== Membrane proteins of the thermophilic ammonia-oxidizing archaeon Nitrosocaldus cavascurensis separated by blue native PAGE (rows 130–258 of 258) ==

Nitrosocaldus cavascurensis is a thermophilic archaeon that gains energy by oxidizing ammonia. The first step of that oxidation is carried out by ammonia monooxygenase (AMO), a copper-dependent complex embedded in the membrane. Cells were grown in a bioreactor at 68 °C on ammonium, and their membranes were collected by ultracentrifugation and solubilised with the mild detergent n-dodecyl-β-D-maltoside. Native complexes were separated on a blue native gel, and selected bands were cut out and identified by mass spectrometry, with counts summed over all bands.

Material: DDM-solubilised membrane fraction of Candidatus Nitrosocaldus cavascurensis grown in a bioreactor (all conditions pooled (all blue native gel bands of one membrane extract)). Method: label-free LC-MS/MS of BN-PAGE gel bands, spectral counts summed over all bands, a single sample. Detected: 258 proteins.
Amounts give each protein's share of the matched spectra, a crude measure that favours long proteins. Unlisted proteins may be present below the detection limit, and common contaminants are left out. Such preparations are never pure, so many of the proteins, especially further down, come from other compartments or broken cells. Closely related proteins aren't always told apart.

130. NCAV_0348 4Fe-4S ferredoxin iron-sulfur binding domain protein [A0A2K5APG8]; 0.053%
131. NCAV_0017 ABC-type phosphate/phosphonate transport system, ATPase component [A0A2K5ANJ5]; 0.052%
132. NCAV_1594 Calcineurin-like phosphoesterase domain-containing protein [A0A2K5ASY1]; 0.05%
133. NCAV_1208 Uncharacterized protein [A0A2K5ARX1]; 0.05%
134. NCAV_0430 DUF192 domain-containing protein [A0A2K5APR3]; 0.049%
135. NCAV_1575 Putative polyketide cyclase/dehydrase [A0A2K5ASV8]; 0.047%
136. pstB Phosphate transporter subunit ATP-binding component of ABC superfamily [A0A2K5ATB6]; 0.046%
137. NCAV_1269 UDP-glucuronosyltransferase [A0A2K5AS08]; 0.046%
138. NCAV_0882 Putative radical SAM domain protein [A0A2K5AR36]; 0.044%
139. sufB Component of SufBCD complex [A0A2K5AP58]; 0.042%
140. cimA (R)-citramalate synthase [A0A2K5AS34]; 0.042%
141. NCAV_0931 Uncharacterized protein [A0A2K5AR33]; 0.041%
142. NCAV_1114 3-hydroxypropionyl-CoA synthetase [A0A2K5ARL3]; 0.041%
143. ppdK pyruvate, phosphate dikinase [A0A2K5AQT5]; 0.039%
144. appF Oligopeptide transport ATP-binding protein AppF [A0A2K5AS19]; 0.039%
145. NCAV_0958 Uncharacterized protein [A0A2K5AR77]; 0.039%
146. NCAV_0611 DUF1616 domain-containing protein [A0A2K5AQA6]; 0.039%
147. NCAV_0532 Phosphate transport regulator [A0A2K5AQ26]; 0.036%
148. top6B Type 2 DNA topoisomerase 6 subunit B [A0A2K5ARN6]; 0.036%
149. NCAV_1766 DnaJ domain protein [A0A2K5ATI1]; 0.036%
150. NCAV_0173 Uncharacterized protein [A0A2K5AP04]; 0.035%
151. argG Argininosuccinate synthase [A0A2K5AS00]; 0.035%
152. aspC Aminotransferase [A0A2K5APL2]; 0.035%
153. NCAV_0372 Uncharacterized protein [A0A2K5APK0]; 0.035%
154. NCAV_0019 Putative membrane alanyl aminopeptidase [A0A2K5ANP0]; 0.033%
155. NCAV_1573 Putative sialidase [A0A2K5ASW5]; 0.033%
156. NCAV_1229 Putative ABC transporter permease [A0A2K5ARX2]; 0.033%
157. NCAV_0217 precorrin-2 dehydrogenase [A0A2K5AP44]; 0.031%
158. NCAV_0578 Putative Glycosyltransferase [A0A2K5AQ42]; 0.031%
159. nuoN NADH-quinone oxidoreductase subunit N [A0A2K5APA2]; 0.031%
160. NCAV_0570 Oxidoreductase protein family [A0A2K5AQ34]; 0.03%
161. NCAV_0371 Uncharacterized protein [A0A2K5APK4]; 0.03%
162. NCAV_1277 Putative glycosyl transferase family protein [A0A2K5AS65]; 0.03%
163. sufC Component of SufBCD complex, ATP-binding component of ABC superfamily [A0A2K5AP73]; 0.03%
164. cas3 CRISPR-associated nuclease/helicase Cas3 [A0A2K5ATK8]; 0.03%
165. NCAV_1209 Putative UDP-glucose 4-epimerase [A0A2K5ARV2]; 0.03%
166. ilvD Dihydroxy-acid dehydratase [A0A2K5ARQ3]; 0.028%
167. NCAV_1528 Poly(3-hydroxyalkanoate) polymerase subunit PhaE [A0A2K5ASS2]; 0.028%
168. NCAV_0778 Uncharacterized protein [A0A2K5AQT1]; 0.028%
169. atpD A-type ATP synthase subunit D [A0A2K5ANP9]; 0.028%
170. NCAV_1031 Uncharacterized protein [A0A2K5ARD4]; 0.027%
171. NCAV_0609 Uncharacterized protein [A0A2K5AQ82]; 0.025%
172. NCAV_0723 Putative High-affinity zinc uptake system binding-protein ZnuA [A0A2K5AQL5]; 0.025%
173. accC Acetyl-CoA/propionyl-CoA carboxylase, biotin carboxylation subunit [A0A2K5ASZ3]; 0.024%
174. srp Signal recognition particle 54 kDa protein [A0A2K5AS84]; 0.024%
175. NCAV_1538 Uncharacterized protein [A0A2K5AST3]; 0.024%
176. tuf Elongation factor 1-alpha [A0A2K5AQS1]; 0.022%
177. mrp Iron-sulfur cluster carrier protein [A0A2K5AR03]; 0.022%
178. gatB Aspartyl/glutamyl-tRNA(Asn/Gln) amidotransferase subunit B [A0A2K5AQK2]; 0.022%
179. NCAV_1081 SRPBCC family protein [A0A2K5ARI7]; 0.022%
180. rfcS Replication factor C small subunit [A0A2K5AR24]; 0.022%
181. NCAV_0859 Uncharacterized protein [A0A2K5AQV6]; 0.022%
182. NCAV_1598 Putative Cation diffusion facilitator family transporter [A0A2K5ASY9]; 0.02%
183. psmB Proteasome subunit beta [A0A2K5ANL0]; 0.02%
184. NCAV_0462 PH domain-containing protein [A0A2K5APT8]; 0.019%
185. cobS Adenosylcobinamide-GDP ribazoletransferase [A0A2K5ANY7]; 0.019%
186. NCAV_1334 ABC-type nitrate/sulfonate/bicarbonate transport system, permease component [A0A2K5AS71]; 0.019%
187. petC Putative Rieske 2Fe-2S domain cytochrome b6-f complex iron-sulfur subunit [A0A2K5AP26]; 0.019%
188. NCAV_0466 NAD-dependent epimerase/dehydratase domain-containing protein [A0A2K5APU3]; 0.019%
189. NCAV_0754 Archaetidylinositol phosphate synthase [A0A2K5AQN0]; 0.017%
190. NCAV_1204 Putative archaeosortase/exosortase family protein [A0A2K5ARU3]; 0.017%
191. dps DNA protection during starvation protein [A0A2K5ANU5]; 0.017%
192. NCAV_1265 Putative phage shock protein A [A0A2K5AS16]; 0.017%
193. fttA Transcription termination factor FttA [A0A2K5ANQ1]; 0.017%
194. thrS Threonine--tRNA ligase [A0A2K5AS97]; 0.017%
195. NCAV_0277 Uncharacterized protein [A0A2K5APB1]; 0.017%
196. NCAV_1546 PEFG-CTERM sorting domain-containing protein [A0A2K5ASV0]; 0.016%
197. NCAV_0077 Vitamin B12-dependent ribonucleotide reductase [A0A2K5ANR4]; 0.016%
198. rps10p Small ribosomal subunit protein uS10 [A0A2K5AQP7]; 0.016%
199. rpoA Multifunctional fusion protein [A0A2K5ASN3]; 0.016%
200. leuC 3-isopropylmalate dehydratase large subunit [A0A2K5APJ3]; 0.016%
201. NCAV_1003 Urea transporter SSS family fused to histidine kinase domain [A0A2K5ARA0]; 0.014%
202. rpl10e 50S ribosomal protein L10e [A0A2K5AR23]; 0.014%
203. rps3p Small ribosomal subunit protein uS3 [A0A2K5AQV1]; 0.014%
204. NCAV_0582 Uncharacterized protein [A0A2K5AQ74]; 0.014%
205. NCAV_1684 Uncharacterized protein [A0A2K5AT92]; 0.014%
206. NCAV_1612 Nickel pincer cofactor biosynthesis protein LarC [A0A2K5AT11]; 0.014%
207. NCAV_1182 Uncharacterized protein [A0A2K5ARW3]; 0.014%
208. fusA Elongation factor 2 [A0A2K5AS18]; 0.014%
209. oppD Oligopeptide transporter subunit ATP-binding component of ABC superfamily [A0A2K5ARY7]; 0.014%
210. NCAV_1551 Uncharacterized protein [A0A2K5ASU5]; 0.014%
211. fumC Putative fumarate hydratase [A0A2K5ARQ9]; 0.014%
212. NCAV_0977 Uncharacterized protein [A0A2K5ARC7]; 0.013%
213. erpA Putative iron-sulfur cluster insertion protein ErpA [A0A2K5ASN4]; 0.013%
214. NCAV_1036 AAA+ ATPase domain-containing protein [A0A2K5ARD6]; 0.013%
215. NCAV_1284 ABC transmembrane type-2 domain-containing protein [A0A2K5AS25]; 0.013%
216. ubiE Putative ubiquinone/menaquinone biosynthesis methyltransferase UbiE [A0A2K5APX3]; 0.013%
217. NCAV_1735 Transcriptional regulator [A0A2K5ATC0]; 0.013%
218. rps11p Small ribosomal subunit protein uS11 [A0A2K5AQ07]; 0.013%
219. NCAV_1255 LysC-like protein [A0A2K5AS03]; 0.013%
220. NCAV_0888 DNA 3'-5' helicase [A0A2K5AR01]; 0.011%
221. NCAV_0747 DUF3782 domain-containing protein [A0A2K5AQI6]; 0.011%
222. rpl3p 50S ribosomal protein L3 [A0A2K5AQT8]; 0.011%
223. NCAV_0571 Uncharacterized protein [A0A2K5AQ67]; 0.011%
224. pheS phenylalanine--tRNA ligase [A0A2K5ASP1]; 0.011%
225. ctaA Putative cytochrome oxidase assembly protein [A0A2K5ASX1]; 0.0094%
226. NCAV_0073 Uncharacterized protein [A0A2K5ANR1]; 0.0094%
227. sucC Succinyl-CoA ligase (ADP-forming) beta subunit [A0A2K5AQJ1]; 0.0094%
228. dpo DNA polymerase [A0A2K5AS58]; 0.0094%
229. NCAV_1799 Uncharacterized protein [A0A2K5ATJ1]; 0.0094%
230. NCAV_0110 Uncharacterized protein [A0A2K5ANU2]; 0.0078%
231. NCAV_0281 O-methyltransferase, family 2 [A0A2K5AP96]; 0.0078%
232. NCAV_0015 Uncharacterized protein [A0A2K5ANJ7]; 0.0078%
233. NCAV_1708 Phosphate transport system permease protein [A0A2K5ATB5]; 0.0078%
234. NCAV_1763 Copper resistance protein CopD [A0A2K5ATF1]; 0.0078%
235. NCAV_0116 Uncharacterized protein [A0A2K5ANU4]; 0.0078%
236. rpl19e Large ribosomal subunit protein eL19 [A0A2K5ASX4]; 0.0078%
237. NCAV_0195 Putative blue (Type 1) copper domain protein [A0A2K5AP29]; 0.0078%
238. NCAV_0903 Uncharacterized protein [A0A2K5AR06]; 0.0078%
239. cdvB-like Putative SNF7 protein [A0A2K5ASM5]; 0.0078%
240. NCAV_1759 Peptidyl-prolyl cis-trans isomerase [A0A2K5ATF2]; 0.0078%
241. NCAV_1021 DUF4145 domain-containing protein [A0A2K5ARB9]; 0.0063%
242. infB Probable translation initiation factor IF-2 [A0A2K5AQ32]; 0.0063%
243. NCAV_1149 Transporter [A0A2K5ARV0]; 0.0063%
244. NCAV_1569 Ribosomal protein S12 methylthiotransferase accessory factor YcaO (ArCOG02882, PF02624, COG1944) [A0A2K5ASZ8]; 0.0063%
245. NCAV_1757 Putative arsenical pump-driving ATPase [A0A2K5ATE6]; 0.0063%
246. NCAV_0576 Glycosyl transferase family 2 (Modular protein) [A0A2K5AQ91]; 0.0063%
247. prs ribose-phosphate diphosphokinase [A0A2K5AT66]; 0.0063%
248. NCAV_1396 Putative enzyme [A0A2K5ASE3]; 0.0063%
249. rps3ae Small ribosomal subunit protein eS1 [A0A2K5APE8]; 0.0063%
250. pheT phenylalanine--tRNA ligase [A0A2K5ASJ9]; 0.0063%
251. NCAV_1341 Putative prepilin peptidase [A0A2K5AS93]; 0.0063%
252. lysZ Multifunctional fusion protein [A0A2K5AS12]; 0.0047%
253. cobQ Probable cobyric acid synthase [A0A2K5ANY1]; 0.0047%
254. NCAV_0868 Trm112 family protein [A0A2K5AQY9]; 0.0047%
255. NCAV_1091 Anhydromevalonate phosphate decarboxylase [A0A2K5ARJ6]; 0.0047%
256. NCAV_0034 DUF83 domain-containing protein [A0A2K5ANM3]; 0.0047%
257. NCAV_0435 Putative ATPase, PilT family [A0A2K5APU5]; 0.0047%
258. rpl31e Large ribosomal subunit protein eL31 [A0A2K5ASF2]; 0.0047%